Title: PF3D7_0630900 ATP-dependent RNA helicase, Plasmodium falciparum [C6KTE4]

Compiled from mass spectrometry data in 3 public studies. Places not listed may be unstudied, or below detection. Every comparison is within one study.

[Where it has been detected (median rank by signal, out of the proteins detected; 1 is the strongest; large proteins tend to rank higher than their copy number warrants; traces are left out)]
gametocytes; rank 1700 of 4300 (1 study)
cultured cells; rank 1800 of 3800 (2 studies, 1200 to 2400)
asexual blood stage (Plasmodium falciparum with Homo sapiens); rank 3800 of 5900 (1 study)